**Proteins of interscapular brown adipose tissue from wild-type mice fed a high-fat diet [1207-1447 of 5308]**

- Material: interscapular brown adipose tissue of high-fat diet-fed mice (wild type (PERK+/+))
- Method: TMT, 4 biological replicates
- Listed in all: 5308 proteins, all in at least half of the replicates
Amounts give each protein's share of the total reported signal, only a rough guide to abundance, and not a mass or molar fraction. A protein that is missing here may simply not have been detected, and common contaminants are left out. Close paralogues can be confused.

Gene	Description	Abundance (%)
Chd4	Chromodomain-helicase-DNA-binding protein 4	0.028
Ylpm1	D3YWX2_MOUSE YLP motif-containing protein 1	0.028
Gsto1	Glutathione S-transferase omega-1	0.028
Hnrnpa3	Heterogeneous nuclear ribonucleoprotein A3	0.028
Hsd17b8	(3R)-3-hydroxyacyl-CoA dehydrogenase	0.028
Appl1	DCC-interacting protein 13-alpha	0.028
Fdxr	NADPH:adrenodoxin oxidoreductase, mitochondrial	0.028
Anxa4	Annexin A4	0.028
Gbf1	Q6A099_MOUSE MKIAA0248 protein	0.028
Cobll1	Cordon-bleu protein-like 1	0.028
Vars2	Valine--tRNA ligase, mitochondrial	0.028
Calm1	CALM_MOUSE Calmodulin	0.028
Abcf2	ATP-binding cassette sub-family F member 2	0.028
Fam162a	Protein FAM162A	0.028
Atp6v1d	V-type proton ATPase subunit D	0.028
Ndufab1	Acyl carrier protein, mitochondrial	0.028
Ube2o	(E3-independent) E2 ubiquitin-conjugating enzyme UBE2O	0.028
Pon2	Serum paraoxonase/arylesterase 2	0.028
Flnc	Filamin-C	0.028
Rnh1	Ribonuclease inhibitor	0.028
Uba6	Ubiquitin-like modifier-activating enzyme 6	0.028
Spart	Spartin	0.028
Cyp4b1	Cytochrome P450 4B1	0.028
Stam	Signal transducing adapter molecule 1	0.028
Ndufaf5	Arginine-hydroxylase NDUFAF5, mitochondrial	0.028
Vat1	Synaptic vesicle membrane protein VAT-1 homolog	0.028
Nlrx1	NLR family member X1	0.028
Abhd5	1-acylglycerol-3-phosphate O-acyltransferase ABHD5	0.028
Prodh	Proline dehydrogenase 1, mitochondrial	0.028
Nrdc	Nardilysin	0.028
Cyb5a	Cytochrome b5	0.028
Vtn	Vitronectin	0.028
Mtm1	Myotubularin	0.028
Ddb1	DNA damage-binding protein 1	0.028
Dhrs1	Dehydrogenase/reductase SDR family member 1	0.028
Gpd1l	Glycerol-3-phosphate dehydrogenase 1-like protein	0.028
Ptgr3	Prostaglandin reductase-3	0.028
Clic5	Chloride intracellular channel protein 5	0.028
Vps13d	B1ART1_MOUSE Protein Vps13d	0.028
Vwf	von Willebrand factor	0.028
Gng12	Guanine nucleotide-binding protein G(I)/G(S)/G(O) subunit gamma-12	0.028
Ptk2	Focal adhesion kinase 1	0.028
Parp3	Protein mono-ADP-ribosyltransferase PARP3	0.028
Rigi	Antiviral innate immune response receptor RIG-I	0.028
Tmem120a	Transmembrane protein 120A	0.028
Cdc42bpb	Serine/threonine-protein kinase MRCK beta	0.028
Trip11	E9Q512_MOUSE Protein Trip11	0.028
Map2k2	Dual specificity mitogen-activated protein kinase kinase 2	0.028
Parva	Alpha-parvin	0.028
Abcc1	Multidrug resistance-associated protein 1	0.028
Ttc38	Tetratricopeptide repeat protein 38	0.028
Plin2	Perilipin-2	0.028
Pdk1	[Pyruvate dehydrogenase (acetyl-transferring)] kinase isozyme 1, mitochondrial	0.028
Cse1l	Exportin-2	0.028
Ralgapb	F8WHN4_MOUSE Ral GTPase-activating protein subunit beta	0.028
Myo6	E9PVU0_MOUSE Unconventional myosin-VI	0.028
Nars2	Asparaginyl-tRNA synthetase	0.028
Ddx21	Nucleolar RNA helicase 2	0.028
Cul2	Cullin-2	0.028
Prkar1a	cAMP-dependent protein kinase type I-alpha regulatory subunit	0.028
Fah	Fumarylacetoacetase	0.028
Slc25a1	Tricarboxylate transport protein, mitochondrial	0.028
Ppcs	Phosphopantothenate--cysteine ligase	0.028
Hnrnpk	Heterogeneous nuclear ribonucleoprotein K	0.028
Psat1	Phosphoserine aminotransferase	0.027
Stx7	Syntaxin-7	0.027
Sec23a	Protein transport protein Sec23A	0.027
Sdhc	Succinate dehydrogenase cytochrome b560 subunit, mitochondrial	0.027
Ankfy1	Rabankyrin-5	0.027
Snx3	Sorting nexin-3	0.027
Aspa	Aspartoacylase	0.027
Optn	Optineurin	0.027
Nherf2	Na(+)/H(+) exchange regulatory cofactor NHE-RF2	0.027
Rab3d	Ras-related protein Rab-3D	0.027
Rpl34	Large ribosomal subunit protein eL34	0.027
Gbas	Q7TMG8_MOUSE Glioblastoma amplified sequence	0.027
S100a13	Protein S100-A13	0.027
Ndufs8	NADH dehydrogenase [ubiquinone] iron-sulfur protein 8, mitochondrial	0.027
Sqor	Sulfide:quinone oxidoreductase, mitochondrial	0.027
Rbbp9	Serine hydrolase RBBP9	0.027
Alas1	5-aminolevulinate synthase, non-specific, mitochondrial	0.027
Svs2	Q8BS30_MOUSE Protein Svs2	0.027
Steap4	Metalloreductase STEAP4	0.027
Plg	Plasminogen	0.027
Uba2	SUMO-activating enzyme subunit 2	0.027
Capn1	Calpain-1 catalytic subunit	0.027
Cox6b1	Cytochrome c oxidase subunit 6B1	0.027
Mecp2	Methyl-CpG-binding protein 2	0.027
Flii	Protein flightless-1 homolog	0.027
Serpinf2	Alpha-2-antiplasmin	0.027
Rap2b	Ras-related protein Rap-2b	0.027
Svs4	Seminal vesicle secretory protein 4	0.027
Arl2	ADP-ribosylation factor-like protein 2	0.027
Stat6	Signal transducer and transcription activator 6	0.027
Ank2	Ankyrin-2	0.027
Mgst1	Microsomal glutathione S-transferase 1	0.027
Acsl5	Long-chain-fatty-acid--CoA ligase 5	0.027
Eloc	Elongin-C	0.027
Akr1c13	Aldo-keto reductase family 1 member C13	0.027
Stat5a	Signal transducer and activator of transcription 5A	0.027
Api5	Apoptosis inhibitor 5	0.027
G3bp1	Ras GTPase-activating protein-binding protein 1	0.027
Cmpk2	UMP-CMP kinase 2, mitochondrial	0.027
Hnrnpd	Heterogeneous nuclear ribonucleoprotein D0	0.027
Mavs	Mitochondrial antiviral-signaling protein	0.027
Gyg1	Glycogenin-1	0.027
Slc25a12	Electrogenic aspartate/glutamate antiporter SLC25A12, mitochondrial	0.027
Uaca	Uveal autoantigen with coiled-coil domains and ankyrin repeats	0.027
Metap1	Methionine aminopeptidase 1	0.026
Palm	Paralemmin-1	0.026
Tapbp	Tapasin	0.026
Dpp8	Dipeptidyl peptidase 8	0.026
Rab18	Ras-related protein Rab-18	0.026
Ralb	Ras-related protein Ral-B	0.026
Twf1	Twinfilin-1	0.026
Gale	UDP-glucose 4-epimerase	0.026
Hprt1	Hypoxanthine-guanine phosphoribosyltransferase	0.026
Ctnnd1	Catenin delta-1	0.026
Nt5c3a	Cytosolic 5'-nucleotidase 3A	0.026
Dkc1	H/ACA ribonucleoprotein complex subunit DKC1	0.026
Mrpl12	Large ribosomal subunit protein bL12m	0.026
Ndrg2	Protein NDRG2	0.026
Pkn1	Serine/threonine-protein kinase N1	0.026
Rab22a	Ras-related protein Rab-22A	0.026
Parp9	Protein mono-ADP-ribosyltransferase PARP9	0.026
Tcerg1	Transcription elongation regulator 1	0.026
Lmna	Prelamin-A/C	0.026
Tmx3	Protein disulfide-isomerase TMX3	0.026
Ahnak2	E9PYB0_MOUSE Protein Ahnak2	0.026
Aldob	Fructose-bisphosphate aldolase B	0.026
Trip12	E3 ubiquitin-protein ligase TRIP12	0.026
Serhl	Serine hydrolase-like protein	0.026
Eif4a1	Eukaryotic initiation factor 4A-I	0.026
Ptpn1	Tyrosine-protein phosphatase non-receptor type 1	0.026
Mylk	Myosin light chain kinase, smooth muscle	0.026
Tubb1	Tubulin beta-1 chain	0.026
Cul1	Cullin-1	0.026
Ppp2r1b	Serine/threonine-protein phosphatase 2A 65 kDa regulatory subunit A beta isoform	0.026
Tom1l2	TOM1-like protein 2	0.026
Retsat	All-trans-retinol 13,14-reductase	0.026
Snx9	Sorting nexin-9	0.026
Ubr1	E3 ubiquitin-protein ligase UBR1	0.026
Phospho1	Phosphoethanolamine/phosphocholine phosphatase	0.026
Dip2b	Disco-interacting protein 2 homolog B	0.026
Fars2	Phenylalanine--tRNA ligase, mitochondrial	0.026
Inhca	Inhibitor of carbonic anhydrase	0.026
Rpl28	Large ribosomal subunit protein eL28	0.026
Klc2	D3YXZ3_MOUSE Kinesin light chain 2	0.026
Cfl1	Cofilin-1	0.026
Mtpn	Myotrophin	0.026
Cops6	COP9 signalosome complex subunit 6	0.026
Macrod1	ADP-ribose glycohydrolase MACROD1	0.026
Vbp1	Prefoldin subunit 3	0.026
Hmgb1	High mobility group protein B1	0.026
Tmod1	Tropomodulin-1	0.026
Mrpl39	Large ribosomal subunit protein mL39	0.025
Hnrnpm	Heterogeneous nuclear ribonucleoprotein M	0.025
Arpc1b	Actin-related protein 2/3 complex subunit 1B	0.025
Jak1	Tyrosine-protein kinase JAK1	0.025
Rpl32	Large ribosomal subunit protein eL32	0.025
Pip4k2a	Phosphatidylinositol 5-phosphate 4-kinase type-2 alpha	0.025
Sgcd	Delta-sarcoglycan	0.025
Fkbp15	FK506-binding protein 15	0.025
Slc4a4	Electrogenic sodium bicarbonate cotransporter 1	0.025
Mrpl9	Large ribosomal subunit protein bL9m	0.025
Tmod3	Tropomodulin-3	0.025
Rps20	Small ribosomal subunit protein uS10	0.025
mt-Nd2	NADH-ubiquinone oxidoreductase chain 2	0.025
Lactb2	Endoribonuclease LACTB2	0.025
Stt3b	Dolichyl-diphosphooligosaccharide--protein glycosyltransferase subunit STT3B	0.025
Pdia6	Protein disulfide-isomerase A6	0.025
Puf60	Poly(U)-binding-splicing factor PUF60	0.025
Septin7	Septin-7	0.025
Psmd13	26S proteasome non-ATPase regulatory subunit 13	0.025
Atp9a	Probable phospholipid-transporting ATPase IIA	0.025
Tecpr1	Tectonin beta-propeller repeat-containing protein 1	0.025
Eps15l1	Epidermal growth factor receptor substrate 15-like 1	0.025
Oxsm	3-oxoacyl-[acyl-carrier-protein] synthase, mitochondrial	0.025
Pura	Transcriptional activator protein Pur-alpha	0.025
Map2k4	Dual specificity mitogen-activated protein kinase kinase 4	0.025
Rcc2	Protein RCC2	0.025
Atg7	Ubiquitin-like modifier-activating enzyme ATG7	0.025
Rptor	Regulatory-associated protein of mTOR	0.025
Mical3	[F-actin]-monooxygenase MICAL3	0.025
Atpaf2	ATP synthase mitochondrial F1 complex assembly factor 2	0.025
Fhip2a	FHF complex subunit HOOK interacting protein 2A	0.025
Xpo7	Exportin-7	0.025
Ncln	BOS complex subunit NCLN	0.025
Mat2a	S-adenosylmethionine synthase isoform type-2	0.025
Rpl10a	Large ribosomal subunit protein uL1	0.025
Rps24	Small ribosomal subunit protein eS24	0.025
Map3k5	Mitogen-activated protein kinase kinase kinase 5	0.025
Ptbp1	Polypyrimidine tract-binding protein 1	0.025
Rab3gap1	Rab3 GTPase-activating protein catalytic subunit	0.025
Nrp1	Neuropilin-1	0.025
Shmt1	Serine hydroxymethyltransferase, cytosolic	0.025
Hexb	Beta-hexosaminidase subunit beta	0.025
Abhd11	sn-1-specific diacylglycerol lipase ABHD11	0.025
Rad21	Double-strand-break repair protein rad21 homolog	0.025
Col1a2	Collagen alpha-2(I) chain	0.025
Smarca4	SWI/SNF-related matrix-associated actin-dependent regulator of chromatin subfamily A member 4	0.025
Bola1	BolA-like protein 1	0.025
Npepl1	Probable aminopeptidase NPEPL1	0.025
Ldhd	Probable D-lactate dehydrogenase, mitochondrial	0.025
Ate1	Arginyl-tRNA--protein transferase 1	0.025
Stat1	Q8C3V4_MOUSE Signal transducer and activator of transcription	0.025
Mmrn2	Multimerin-2	0.025
Prmt1	Protein arginine N-methyltransferase 1	0.025
Adss1	Adenylosuccinate synthetase isozyme 1	0.025
Rpl23	Large ribosomal subunit protein uL14	0.025
Ist1	IST1 homolog	0.025
Timm50	Mitochondrial import inner membrane translocase subunit TIM50	0.025
Cdh5	Cadherin-5	0.025
Ppfibp1	Liprin-beta-1	0.025
Clpp	ATP-dependent Clp protease proteolytic subunit, mitochondrial	0.025
Asrgl1	Isoaspartyl peptidase/L-asparaginase	0.025
Hdac2	Histone deacetylase 2	0.025
Mrpl2	Large ribosomal subunit protein uL2m	0.025
Timm13	Mitochondrial import inner membrane translocase subunit Tim13	0.025
Cox5a	Cytochrome c oxidase subunit 5A, mitochondrial	0.025
Atp6v0a1	V-type proton ATPase 116 kDa subunit a 1	0.025
Ormdl3	ORM1-like protein 3	0.025
Ppm1g	Protein phosphatase 1G	0.025
Pfkm	ATP-dependent 6-phosphofructokinase, muscle type	0.025
Rpl18a	Large ribosomal subunit protein eL20	0.025
Anp32a	Acidic leucine-rich nuclear phosphoprotein 32 family member A	0.025
Tbc1d9b	TBC1 domain family member 9B	0.025
Ccar2	Cell cycle and apoptosis regulator protein 2	0.025
Rpl36	Large ribosomal subunit protein eL36	0.025
Myo5a	Unconventional myosin-Va	0.025
Rpl21	Large ribosomal subunit protein eL21	0.025
Scd1	Acyl-CoA desaturase 1	0.025
Mcpt4	Q3UN88_MOUSE Mast cell protease 4	0.024
Apod	Apolipoprotein D	0.024
Ces1b	D3Z5G7_MOUSE Protein Ces1b	0.024
Slc12a2	Solute carrier family 12 member 2	0.024
Blvra	Biliverdin reductase A	0.024
Abce1	ATP-binding cassette sub-family E member 1	0.024
Timm44	Mitochondrial import inner membrane translocase subunit TIM44	0.024
Stk3	Serine/threonine-protein kinase 3	0.024
Nucb1	Nucleobindin-1	0.024